Zymomonas mobilis ZMO1369 (Agmatine deiminase)

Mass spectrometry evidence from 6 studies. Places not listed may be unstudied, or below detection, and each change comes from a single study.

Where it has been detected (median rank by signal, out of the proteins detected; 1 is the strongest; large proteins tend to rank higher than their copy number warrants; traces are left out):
- cultured cells | rank 350 of 1500 (6 studies, 270 to 590)

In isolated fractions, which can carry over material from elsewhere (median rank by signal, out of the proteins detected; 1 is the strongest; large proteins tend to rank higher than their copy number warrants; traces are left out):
- cultured cells, culture medium | rank 320 of 1200 (1 study)

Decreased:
- extracellular fraction (culture supernatant) of Zymomonas mobilis ZM4 expressing Caulobacter crescentus glycosyl hydrolase GH3 | cellobiose-adapted growth vs glucose growth | 1.9-fold (n=3)
- Zymomonas mobilis ZM4 cultures grown anaerobically | 100% hydrolysate vs minimal medium | 1.6-fold (n=3)
- Zymomonas mobilis ZM4 cultures grown anaerobically | 0.6 M ethanol vs untreated minimal medium | 1.6-fold (n=3)
- Zymomonas mobilis ZM4 cultures grown anaerobically | 0.8 M ethanol vs untreated minimal medium | 1.6-fold (n=3)